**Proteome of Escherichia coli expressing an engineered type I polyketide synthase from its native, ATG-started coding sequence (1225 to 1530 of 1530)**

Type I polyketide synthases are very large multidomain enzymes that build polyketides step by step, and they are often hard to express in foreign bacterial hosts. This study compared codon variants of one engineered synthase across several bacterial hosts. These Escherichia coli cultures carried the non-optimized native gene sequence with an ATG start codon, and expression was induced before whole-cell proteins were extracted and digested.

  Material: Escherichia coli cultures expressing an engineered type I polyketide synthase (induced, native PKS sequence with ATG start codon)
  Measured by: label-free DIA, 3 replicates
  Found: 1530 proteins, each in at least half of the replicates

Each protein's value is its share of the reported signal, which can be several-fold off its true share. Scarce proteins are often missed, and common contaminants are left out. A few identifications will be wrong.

| Rank | Symbol | Protein id | Description | Share (ppm) |
| --- | --- | --- | --- | --- |
| 1225 | yigL | P27848 | Pyridoxal phosphate phosphatase YigL | 24 |
| 1226 | yiaJ | P37671 | DNA-binding transcriptional repressor YiaJ | 24 |
| 1227 | sad | P76149 | Succinate semialdehyde dehydrogenase [NAD(P)+] Sad | 24 |
| 1228 | yegP | P76402 | UPF0339 protein YegP | 24 |
| 1229 | yibD | P11290 | Uncharacterized glycosyltransferase YibD | 24 |
| 1230 | grcA | P68066 | Autonomous glycyl radical cofactor | 24 |
| 1231 | ybjI | P75809 | 5-amino-6-(5-phospho-D-ribitylamino)uracil phosphatase YbjI | 24 |
| 1232 | nanA | P0A6L4 | N-acetylneuraminate lyase | 23 |
| 1233 | ubiI | P25535 | 2-octaprenylphenol hydroxylase | 23 |
| 1234 | lrhA | P36771 | Probable HTH-type transcriptional regulator LrhA | 23 |
| 1235 | gnsA | P0AC92 | Protein GnsA | 23 |
| 1236 | ispA | P22939 | Farnesyl diphosphate synthase | 23 |
| 1237 | lptG | P0ADC6 | Lipopolysaccharide export system permease protein LptG | 23 |
| 1238 | nudC | P32664 | NAD-capped RNA hydrolase NudC | 23 |
| 1239 | lapB | P0AB58 | Lipopolysaccharide assembly protein B | 23 |
| 1240 | ispD | Q46893 | 2-C-methyl-D-erythritol 4-phosphate cytidylyltransferase | 23 |
| 1241 | nudK | P37128 | GDP-mannose pyrophosphatase | 22 |
| 1242 | lolE | P75958 | Lipoprotein-releasing system transmembrane protein LolE | 22 |
| 1243 | agp | P19926 | Glucose-1-phosphatase | 22 |
| 1244 | yqjH | Q46871 | NADPH-dependent ferric-chelate reductase | 22 |
| 1245 | yaeP | P0A8K5 | UPF0253 protein YaeP | 22 |
| 1246 | yfhM | P76578 | Alpha-2-macroglobulin | 22 |
| 1247 | yqjI | P64588 | Transcriptional regulator YqjI | 22 |
| 1248 | slp | P37194 | Outer membrane protein Slp | 22 |
| 1249 | tusE | P0AB18 | Sulfurtransferase TusE | 22 |
| 1250 | frmR | P0AAP3 | Transcriptional repressor FrmR | 22 |
| 1251 | yehZ | P33362 | Glycine betaine-binding protein YehZ | 22 |
| 1252 | rraB | P0AF90 | Regulator of ribonuclease activity B | 22 |
| 1253 | treC | P28904 | Trehalose-6-phosphate hydrolase | 22 |
| 1254 | menI | P77781 | 1,4-dihydroxy-2-naphthoyl-CoA hydrolase | 21 |
| 1255 | treB | P36672 | PTS system trehalose-specific EIIBC component | 21 |
| 1256 | otsA | P31677 | Trehalose-6-phosphate synthase | 21 |
| 1257 | cdh | P06282 | CDP-diacylglycerol pyrophosphatase | 21 |
| 1258 | mobA | P32173 | Molybdenum cofactor guanylyltransferase | 21 |
| 1259 | yejM | P0AD27 | Inner membrane protein YejM | 21 |
| 1260 | ybeY | P0A898 | Endoribonuclease YbeY | 21 |
| 1261 | dusA | P32695 | tRNA-dihydrouridine(20/20a) synthase | 20 |
| 1262 | prkB | P0AEX5 | Probable phosphoribulokinase | 20 |
| 1263 | miaA | P16384 | tRNA dimethylallyltransferase | 20 |
| 1264 | gatA | P69828 | PTS system galactitol-specific EIIA component | 20 |
| 1265 | yhhW | P46852 | Quercetin 2,3-dioxygenase | 20 |
| 1266 | lptF | P0AF98 | Lipopolysaccharide export system permease protein LptF | 20 |
| 1267 | ybbA | P0A9T8 | Uncharacterized ABC transporter ATP-binding protein YbbA | 20 |
| 1268 | ybdG | P0AAT4 | Mechanosensing system component YbdG | 20 |
| 1269 | tauA | Q47537 | Taurine-binding periplasmic protein | 20 |
| 1270 | coaA | P0A6I3 | Pantothenate kinase | 20 |
| 1271 | ydcF | P34209 | Protein YdcF | 20 |
| 1272 | mltG | P28306 | Endolytic murein transglycosylase | 20 |
| 1273 | mscM | P39285 | Miniconductance mechanosensitive channel MscM | 20 |
| 1274 | cobT | P36562 | Nicotinate-nucleotide--dimethylbenzimidazole phosphoribosyltransferase | 20 |
| 1275 | yceM | P75931 | Putative oxidoreductase YceM | 20 |
| 1276 | frdB | P0AC47 | Fumarate reductase iron-sulfur subunit | 19 |
| 1277 | hemW | P52062 | Heme chaperone HemW | 19 |
| 1278 | rsgA | P39286 | Small ribosomal subunit biogenesis GTPase RsgA | 19 |
| 1279 | dsdA | P00926 | D-serine dehydratase | 19 |
| 1280 | xerD | P0A8P8 | Tyrosine recombinase XerD | 19 |
| 1281 | cyaY | P27838 | Iron-sulfur cluster assembly protein CyaY | 19 |
| 1282 | yjbQ | P0AF48 | UPF0047 protein YjbQ | 19 |
| 1283 | metC | P06721 | Cystathionine beta-lyase MetC | 19 |
| 1284 | hda | P69931 | DnaA regulatory inactivator Hda | 19 |
| 1285 | elaB | P0AEH5 | Protein ElaB | 18 |
| 1286 | fepA | P05825 | Ferrienterobactin receptor | 18 |
| 1287 | dsbG | P77202 | Thiol:disulfide interchange protein DsbG | 18 |
| 1288 | metJ | P0A8U6 | Met repressor | 18 |
| 1289 | srkA | P0C0K3 | Stress response kinase A | 18 |
| 1290 | ybhK | P75767 | Putative gluconeogenesis factor | 18 |
| 1291 | pdhR | P0ACL9 | Pyruvate dehydrogenase complex repressor | 17 |
| 1292 | xseA | P04994 | Exodeoxyribonuclease 7 large subunit | 17 |
| 1293 | gabD | P25526 | Succinate-semialdehyde dehydrogenase [NADP(+)] GabD | 17 |
| 1294 | allR | P0ACN4 | HTH-type transcriptional repressor AllR | 17 |
| 1295 | holB | P28631 | DNA polymerase III subunit delta' | 17 |
| 1296 | phoB | P0AFJ5 | Phosphate regulon transcriptional regulatory protein PhoB | 17 |
| 1297 | cycA | P0AAE0 | D-serine/D-alanine/glycine transporter | 17 |
| 1298 | hslJ | P52644 | Heat shock protein HslJ | 17 |
| 1299 | ftsN | P29131 | Cell division protein FtsN | 17 |
| 1300 | pgsA | P0ABF8 | CDP-diacylglycerol--glycerol-3-phosphate 3-phosphatidyltransferase | 17 |
| 1301 | pliG | P76002 | Inhibitor of g-type lysozyme | 17 |
| 1302 | ybdF | P0AAT2 | Uncharacterized protein YbdF | 17 |
| 1303 | cpxA | P0AE82 | Sensor histidine kinase CpxA | 17 |
| 1304 | ftsP | P26648 | Cell division protein FtsP | 17 |
| 1305 | gntR | P0ACP5 | HTH-type transcriptional regulator GntR | 17 |
| 1306 | nadK | P0A7B3 | NAD kinase | 17 |
| 1307 | yqcA | P65367 | Flavodoxin YqcA | 17 |
| 1308 | yjeI | P0AF70 | Uncharacterized protein YjeI | 16 |
| 1309 | yqgF | P0A8I1 | Putative pre-16S rRNA nuclease | 16 |
| 1310 | hmp | P24232 | Flavohemoprotein | 16 |
| 1311 | gsiB | P75797 | Glutathione-binding protein GsiB | 16 |
| 1312 | frmB | P51025 | S-formylglutathione hydrolase FrmB | 16 |
| 1313 | ytfB | P39310 | Cell division protein YtfB | 16 |
| 1314 | mioC | P03817 | Protein MioC | 16 |
| 1315 | uspC | P46888 | Universal stress protein C | 16 |
| 1316 | iraP | P0AAN9 | Anti-adapter protein IraP | 15 |
| 1317 | pabB | P05041 | Aminodeoxychorismate synthase component 1 | 15 |
| 1318 | tyrA | P07023 | T-protein | 15 |
| 1319 | dauA | P0AFR2 | C4-dicarboxylic acid transporter DauA | 15 |
| 1320 | yfjW | P52138 | Uncharacterized protein YfjW | 15 |
| 1321 | pstB | P0AAH0 | Phosphate import ATP-binding protein PstB | 15 |
| 1322 | exoX | P0AEK0 | Exodeoxyribonuclease 10 | 15 |
| 1323 | nagB | P0A759 | Glucosamine-6-phosphate deaminase | 15 |
| 1324 | copA | Q59385 | Copper-exporting P-type ATPase | 15 |
| 1325 | glrR | P0AFU4 | Transcriptional regulatory protein GlrR | 15 |
| 1326 | rnd | P09155 | Ribonuclease D | 14 |
| 1327 | cysA | P16676 | Sulfate/thiosulfate import ATP-binding protein CysA | 14 |
| 1328 | ydeI | P31130 | Uncharacterized protein YdeI | 14 |
| 1329 | mdoB | P39401 | Phosphoglycerol transferase I | 14 |
| 1330 | ilvH | P00894 | Acetolactate synthase isozyme 3 small subunit | 14 |
| 1331 | gcvA | P0A9F6 | Glycine cleavage system transcriptional activator | 14 |
| 1332 | narX | P0AFA2 | Nitrate/nitrite sensor protein NarX | 14 |
| 1333 | rlmF | P75782 | Ribosomal RNA large subunit methyltransferase F | 14 |
| 1334 | tehB | P25397 | Tellurite methyltransferase | 14 |
| 1335 | btsT | P39396 | Pyruvate/proton symporter BtsT | 14 |
| 1336 | putP | P07117 | Sodium/proline symporter | 14 |
| 1337 | ispU | P60472 | Ditrans,polycis-undecaprenyl-diphosphate synthase ((2E,6E)-farnesyl-diphosphate specific) | 14 |
| 1338 | ydiZ | P64479 | Uncharacterized protein YdiZ | 14 |
| 1339 | mraZ | P22186 | Transcriptional regulator MraZ | 14 |
| 1340 | glpF | P0AER0 | Glycerol uptake facilitator protein | 14 |
| 1341 | ygfB | P0A8C4 | UPF0149 protein YgfB | 13 |
| 1342 | ravA | P31473 | Regulatory ATPase RavA | 13 |
| 1343 | metF | P0AEZ1 | 5,10-methylenetetrahydrofolate reductase | 13 |
| 1344 | dnaT | P0A8J2 | Replication restart protein DnaT | 13 |
| 1345 | arnT | P76473 | Undecaprenyl phosphate-alpha-4-amino-4-deoxy-L-arabinose arabinosyl transferase | 13 |
| 1346 | hsdR | P08956 | Type I restriction enzyme EcoKI endonuclease subunit | 13 |
| 1347 | lasT | P37005 | Uncharacterized tRNA/rRNA methyltransferase LasT | 13 |
| 1348 | hemH | P23871 | Ferrochelatase | 13 |
| 1349 | purT | P33221 | Formate-dependent phosphoribosylglycinamide formyltransferase | 13 |
| 1350 | birA | P06709 | Bifunctional ligase/repressor BirA | 13 |
| 1351 | fepB | P0AEL6 | Ferric enterobactin-binding periplasmic protein FepB | 13 |
| 1352 | gatD | P0A9S3 | Galactitol 1-phosphate 5-dehydrogenase | 13 |
| 1353 | nagC | P0AF20 | DNA-binding transcriptional dual regulator NagC | 13 |
| 1354 | yfaY | P77808 | NMN amidohydrolase-like protein YfaY | 12 |
| 1355 | ilvI | P00893 | Acetolactate synthase isozyme 3 large subunit | 12 |
| 1356 | cfa | P0A9H7 | Cyclopropane-fatty-acyl-phospholipid synthase | 12 |
| 1357 | wecA | P0AC78 | Undecaprenyl-phosphate alpha-N-acetylglucosaminyl 1-phosphate transferase | 12 |
| 1358 | mazG | P0AEY3 | Nucleoside triphosphate pyrophosphohydrolase | 12 |
| 1359 | uhpA | P0AGA6 | Transcriptional regulatory protein UhpA | 12 |
| 1360 | rlhA | P76104 | 23S rRNA 5-hydroxycytidine C2501 synthase | 12 |
| 1361 | sseB | P0AFZ1 | Protein SseB | 12 |
| 1362 | trmH | P0AGJ2 | tRNA (guanosine(18)-2'-O)-methyltransferase | 12 |
| 1363 | recJ | P21893 | Single-stranded-DNA-specific exonuclease RecJ | 12 |
| 1364 | ypeA | P76539 | Acetyltransferase YpeA | 12 |
| 1365 | xerC | P0A8P6 | Tyrosine recombinase XerC | 12 |
| 1366 | aphA | P0AE22 | Class B acid phosphatase | 11 |
| 1367 | gppA | P25552 | Guanosine-5'-triphosphate,3'-diphosphate pyrophosphatase | 11 |
| 1368 | asnC | P0ACI6 | Regulatory protein AsnC | 11 |
| 1369 | cusR | P0ACZ8 | Transcriptional regulatory protein CusR | 11 |
| 1370 | rseA | P0AFX7 | Anti-sigma-E factor RseA | 11 |
| 1371 | yjdN | P16681 | Protein YjdN | 11 |
| 1372 | trmL | P0AGJ7 | tRNA (cytidine(34)-2'-O)-methyltransferase | 11 |
| 1373 | sbcB | P04995 | Exodeoxyribonuclease I | 11 |
| 1374 | fadR | P0A8V6 | Fatty acid metabolism regulator protein | 11 |
| 1375 | ybjN | P0AAY6 | Uncharacterized protein YbjN | 11 |
| 1376 | selO | P77649 | Protein nucleotidyltransferase SelO | 10 |
| 1377 | ubiB | P0A6A0 | Probable protein kinase UbiB | 10 |
| 1378 | ydiH | P64476 | Uncharacterized protein YdiH | 10 |
| 1379 | yafV | Q47679 | Omega-amidase YafV | 10 |
| 1380 | gspA | P45756 | Putative general secretion pathway protein A | 10 |
| 1381 | aroF | P00888 | Phospho-2-dehydro-3-deoxyheptonate aldolase, Tyr-sensitive | 10 |
| 1382 | cpdA | P0AEW4 | 3',5'-cyclic adenosine monophosphate phosphodiesterase CpdA | 10 |
| 1383 | surE | P0A840 | 5'/3'-nucleotidase SurE | 10 |
| 1384 | aaeA | P46482 | p-hydroxybenzoic acid efflux pump subunit AaeA | 9.9 |
| 1385 | sdaB | P30744 | L-serine dehydratase 2 | 9.8 |
| 1386 | mppA | P77348 | Periplasmic murein peptide-binding protein MppA | 9.6 |
| 1387 | yjcE | P32703 | Uncharacterized Na(+)/H(+) exchanger YjcE | 9.5 |
| 1388 | hdfR | P0A8R9 | HTH-type transcriptional regulator HdfR | 9.5 |
| 1389 | yeiR | P33030 | Zinc chaperone YeiR | 9.4 |
| 1390 | chbB | P69795 | PTS system N,N'-diacetylchitobiose-specific EIIB component | 9.3 |
| 1391 | uxuB | P39160 | D-mannonate oxidoreductase | 9.3 |
| 1392 | rffH | P61887 | Glucose-1-phosphate thymidylyltransferase 2 | 9.2 |
| 1393 | gutQ | P17115 | Arabinose 5-phosphate isomerase GutQ | 9.1 |
| 1394 | yrfF | P45800 | Putative membrane protein IgaA homolog | 8.9 |
| 1395 | yaeR | P52096 | Uncharacterized protein YaeR | 8.8 |
| 1396 | tus | P16525 | DNA replication terminus site-binding protein | 8.8 |
| 1397 | dgcJ | P76237 | Probable diguanylate cyclase DgcJ | 8.8 |
| 1398 | ugpQ | P10908 | Glycerophosphodiester phosphodiesterase, cytoplasmic | 8.7 |
| 1399 | uidR | P0ACT6 | HTH-type transcriptional regulator UidR | 8.7 |
| 1400 | yniB | P76208 | Uncharacterized protein YniB | 8.7 |
| 1401 | dmsD | P69853 | Tat proofreading chaperone DmsD | 8.6 |
| 1402 | dsbB | P0A6M2 | Disulfide bond formation protein B | 8.6 |
| 1403 | glpA | P0A9C0 | Anaerobic glycerol-3-phosphate dehydrogenase subunit A | 8.6 |
| 1404 | moeB | P12282 | Molybdopterin-synthase adenylyltransferase | 8.5 |
| 1405 | priC | P23862 | Replication restart protein PriC | 8.5 |
| 1406 | hybD | P37182 | Hydrogenase 2 maturation protease | 8.4 |
| 1407 | nlpI | P0AFB1 | Lipoprotein NlpI | 8.4 |
| 1408 | lipB | P60720 | Octanoyltransferase | 8.3 |
| 1409 | ypfJ | P64429 | Uncharacterized protein YpfJ | 8.3 |
| 1410 | pabC | P28305 | Aminodeoxychorismate lyase | 8.3 |
| 1411 | proW | P14176 | Glycine betaine/proline betaine transport system permease protein ProW | 8.1 |
| 1412 | efeB | P31545 | Deferrochelatase | 8.1 |
| 1413 | yaiL | P51024 | Uncharacterized protein YaiL | 8 |
| 1414 | glgX | P15067 | Glycogen debranching enzyme | 7.9 |
| 1415 | dnaG | P0ABS5 | DNA primase | 7.8 |
| 1416 | ycaR | P0AAZ7 | UPF0434 protein YcaR | 7.8 |
| 1417 | purN | P08179 | Phosphoribosylglycinamide formyltransferase | 7.7 |
| 1418 | yjjG | P0A8Y1 | Pyrimidine 5'-nucleotidase YjjG | 7.7 |
| 1419 | ygfA | P0AC28 | 5-formyltetrahydrofolate cyclo-ligase | 7.6 |
| 1420 | mutT | P08337 | 8-oxo-dGTP diphosphatase | 7.6 |
| 1421 | corC | P0AE78 | Magnesium and cobalt efflux protein CorC | 7.5 |
| 1422 | hemD | P09126 | Uroporphyrinogen-III synthase | 7.5 |
| 1423 | fruA | P20966 | PTS system fructose-specific EIIB'BC component | 7.5 |
| 1424 | yebF | P33219 | Protein YebF | 7.4 |
| 1425 | pldA | P0A921 | Phospholipase A1 | 7.4 |
| 1426 | pgaA | P69434 | Poly-beta-1,6-N-acetyl-D-glucosamine export protein | 7.3 |
| 1427 | yccX | P0AB65 | Acylphosphatase | 7.2 |
| 1428 | cytR | P0ACN7 | HTH-type transcriptional repressor CytR | 7 |
| 1429 | waaF | P37692 | Lipopolysaccharide heptosyltransferase 2 | 6.9 |
| 1430 | nnr | P31806 | Bifunctional NAD(P)H-hydrate repair enzyme Nnr | 6.9 |
| 1431 | yghA | P0AG84 | Uncharacterized oxidoreductase YghA | 6.9 |
| 1432 | yacL | P0A8E5 | UPF0231 protein YacL | 6.8 |
| 1433 | yibF | P0ACA1 | Uncharacterized GST-like protein YibF | 6.7 |
| 1434 | mrdA | P0AD65 | Peptidoglycan D,D-transpeptidase MrdA | 6.6 |
| 1435 | tilS | P52097 | tRNA(Ile)-lysidine synthase | 6.5 |
| 1436 | envC | P37690 | Murein hydrolase activator EnvC | 6.5 |
| 1437 | yejL | P0AD24 | UPF0352 protein YejL | 6.4 |
| 1438 | cobS | P36561 | Adenosylcobinamide-GDP ribazoletransferase | 6.4 |
| 1439 | kch | P31069 | Voltage-gated potassium channel Kch | 6.3 |
| 1440 | bcsZ | P37651 | Endoglucanase | 6.3 |
| 1441 | rbbA | P37624 | Ribosome-associated ATPase | 6.3 |
| 1442 | nrdD | P28903 | Anaerobic ribonucleoside-triphosphate reductase | 6.2 |
| 1443 | sbmA | P0AFY6 | Peptide antibiotic transporter SbmA | 6.2 |
| 1444 | fumB | P14407 | Fumarate hydratase class I, anaerobic | 6.1 |
| 1445 | sodC | P0AGD1 | Superoxide dismutase [Cu-Zn] | 6.1 |
| 1446 | yaiI | P0A8D3 | UPF0178 protein YaiI | 6 |
| 1447 | moaC | P0A738 | Cyclic pyranopterin monophosphate synthase | 6 |
| 1448 | fdoH | P0AAJ5 | Formate dehydrogenase-O iron-sulfur subunit | 5.9 |
| 1449 | eutL | P76541 | Bacterial microcompartment shell protein EutL | 5.8 |
| 1450 | folB | P0AC16 | Dihydroneopterin aldolase | 5.7 |
| 1451 | ygeR | Q46798 | Uncharacterized lipoprotein YgeR | 5.6 |
| 1452 | hrpB | P37024 | ATP-dependent RNA helicase HrpB | 5.6 |
| 1453 | acpH | P21515 | Acyl carrier protein phosphodiesterase | 5.5 |
| 1454 | apaH | P05637 | Bis(5'-nucleosyl)-tetraphosphatase [symmetrical] | 5.4 |
| 1455 | ypfH | P76561 | Esterase YpfH | 5.3 |
| 1456 | recF | P0A7H0 | DNA replication and repair protein RecF | 5.2 |
| 1457 | sbcC | P13458 | Nuclease SbcCD subunit C | 5.2 |
| 1458 | murQ | P76535 | N-acetylmuramic acid 6-phosphate etherase | 5.1 |
| 1459 | malZ | P21517 | Maltodextrin glucosidase | 5 |
| 1460 | rsmF | P76273 | Ribosomal RNA small subunit methyltransferase F | 4.8 |
| 1461 | mtfA | P76346 | Mlc titration factor A | 4.8 |
| 1462 | yeiG | P33018 | S-formylglutathione hydrolase YeiG | 4.8 |
| 1463 | ycjF | P0A8R7 | UPF0283 membrane protein YcjF | 4.7 |
| 1464 | pcm | P0A7A5 | Protein-L-isoaspartate O-methyltransferase | 4.6 |
| 1465 | frlR | P45544 | Probable fructoselysine utilization operon transcriptional repressor | 4.6 |
| 1466 | barA | P0AEC5 | Signal transduction histidine-protein kinase BarA | 4.5 |
| 1467 | yciG/ymdF | P21361 | Uncharacterized protein YciG | 4.4 |
| 1468 | dppD | P0AAG0 | Dipeptide transport ATP-binding protein DppD | 4.4 |
| 1469 | ccmE | P69490 | Cytochrome c-type biogenesis protein CcmE | 4.3 |
| 1470 | gsiA | P75796 | Glutathione import ATP-binding protein GsiA | 4.2 |
| 1471 | ygiB | P0ADT2 | UPF0441 protein YgiB | 4.2 |
| 1472 | zur | P0AC51 | Zinc uptake regulation protein | 4.2 |
| 1473 | malK | P68187 | Maltose/maltodextrin import ATP-binding protein MalK | 4.1 |
| 1474 | yeaO | P76243 | Uncharacterized protein YeaO | 4.1 |
| 1475 | csdE | P0AGF2 | Sulfur acceptor protein CsdE | 4 |
| 1476 | yciH | P08245 | Uncharacterized protein YciH | 4 |
| 1477 | ubiJ | P0ADP7 | Ubiquinone biosynthesis accessory factor UbiJ | 4 |
| 1478 | sapF | P0AAH8 | Putrescine export system ATP-binding protein SapF | 3.9 |
| 1479 | pdeK | P37649 | Probable cyclic di-GMP phosphodiesterase PdeK | 3.9 |
| 1480 | rep | P09980 | ATP-dependent DNA helicase Rep | 3.9 |
| 1481 | chaB | P0AE63 | Putative cation transport regulator ChaB | 3.8 |
| 1482 | rna | P21338 | Ribonuclease I | 3.8 |
| 1483 | rdsA | P37631 | Ribosomal RNA dihydrouridine synthase | 3.7 |
| 1484 | chiP | P75733 | Chitoporin | 3.7 |
| 1485 | yfcF | P77544 | Glutathione S-transferase YfcF | 3.7 |
| 1486 | yfhG | P0AD44 | Uncharacterized protein YfhG | 3.7 |
| 1487 | yafC | P30864 | Uncharacterized HTH-type transcriptional regulator YafC | 3.6 |
| 1488 | uspF | P37903 | Universal stress protein F | 3.5 |
| 1489 | matP | P0A8N0 | Macrodomain Ter protein | 3.5 |
| 1490 | rssB | P0AEV1 | Regulator of RpoS | 3.5 |
| 1491 | yecR | P76308 | Uncharacterized protein YecR | 3.4 |
| 1492 | msyB | P25738 | Acidic protein MsyB | 3.3 |
| 1493 | rmuC | P0AG71 | DNA recombination protein RmuC | 3.3 |
| 1494 | mobB | P32125 | Molybdopterin-guanine dinucleotide biosynthesis adapter protein | 3.3 |
| 1495 | yieP | P31475 | Uncharacterized HTH-type transcriptional regulator YieP | 3.2 |
| 1496 | yoaE | P0AEC0 | UPF0053 inner membrane protein YoaE | 3.2 |
| 1497 | topB | P14294 | DNA topoisomerase 3 | 3.1 |
| 1498 | yeiI | P33020 | Uncharacterized sugar kinase YeiI | 3 |
| 1499 | rsxG | P77285 | Ion-translocating oxidoreductase complex subunit G | 3 |
| 1500 | nth | P0AB83 | Endonuclease III | 2.8 |
| 1501 | hexR | P46118 | HTH-type transcriptional regulator HexR | 2.8 |
| 1502 | dsbD | P36655 | Thiol:disulfide interchange protein DsbD | 2.7 |
| 1503 | glpB | P13033 | Anaerobic glycerol-3-phosphate dehydrogenase subunit B | 2.6 |
| 1504 | tauD | P37610 | Alpha-ketoglutarate-dependent taurine dioxygenase | 2.6 |
| 1505 | rihC | P22564 | Non-specific ribonucleoside hydrolase RihC | 2.6 |
| 1506 | ahr | P27250 | Aldehyde reductase Ahr | 2.5 |
| 1507 | ygdG | P38506 | Flap endonuclease Xni | 2.4 |
| 1508 | ydfZ | P64463 | Putative selenoprotein YdfZ | 2.4 |
| 1509 | recD | P04993 | RecBCD enzyme subunit RecD | 2.4 |
| 1510 | glrK | P52101 | Sensor histidine kinase GlrK | 2.3 |
| 1511 | baeS | P30847 | Signal transduction histidine-protein kinase BaeS | 2.3 |
| 1512 | cyaA | P00936 | Adenylate cyclase | 2.2 |
| 1513 | purH | P15639 | Bifunctional purine biosynthesis protein PurH | 2 |
| 1514 | ybaL | P39830 | Putative cation/proton antiporter YbaL | 1.9 |
| 1515 | purD | P15640 | Phosphoribosylamine--glycine ligase | 1.9 |
| 1516 | fruB | P69811 | Multiphosphoryl transfer protein | 1.9 |
| 1517 | nei | P50465 | Endonuclease 8 | 1.9 |
| 1518 | ggaR | P0ACM5 | HTH-type transcriptional regulator GgaR | 1.8 |
| 1519 | recG | P24230 | ATP-dependent DNA helicase RecG | 1.8 |
| 1520 | ftsK | P46889 | DNA translocase FtsK | 1.6 |
| 1521 | yjgR | P39342 | Uncharacterized protein YjgR | 1.5 |
| 1522 | pldB | P07000 | Lysophospholipase L2 | 1.5 |
| 1523 | gntT | P39835 | High-affinity gluconate transporter | 1.5 |
| 1524 | ptrB | P24555 | Protease 2 | 1.4 |
| 1525 | sbp | P0AG78 | Sulfate-binding protein | 1.3 |
| 1526 | yccJ | P0AB14 | Uncharacterized protein YccJ | 1.2 |
| 1527 | cusC | P77211 | Cation efflux system protein CusC | 1.1 |
| 1528 | mraY | P0A6W3 | Phospho-N-acetylmuramoyl-pentapeptide-transferase | 0.81 |
| 1529 | hybO | P69741 | Hydrogenase-2 small chain | 0.69 |
| 1530 | cyoD | P0ABJ6 | Cytochrome bo(3) ubiquinol oxidase subunit 4 | 0.52 |